== ATP6V1H – V-type proton ATPase subunit H in Gallus gallus ==

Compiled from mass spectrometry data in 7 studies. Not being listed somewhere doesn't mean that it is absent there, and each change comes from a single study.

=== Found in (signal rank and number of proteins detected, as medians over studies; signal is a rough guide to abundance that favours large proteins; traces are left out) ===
brain [rank 760 of 6300 (1 study)]
midbrain [rank 1400 of 5800 (1 study)]
chondrogenic micromass culture [rank 1700 of 5900 (1 study)]
embryonic fibroblasts [rank 1100 of 2300 (1 study)]
DT40 cells [rank 2400 of 6100 (1 study)]
liver [rank 2300 of 5300 (1 study)]
bursa of Fabricius (Gallus gallus with Reticuloendotheliosis virus) [rank 2900 of 5600 (1 study)]

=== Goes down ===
day 6 vs day 1 of chondrogenic culture, in chondrogenic micromass cultures from chicken embryonic limb bud chondroprogenitor cells: 1.8x (n=3)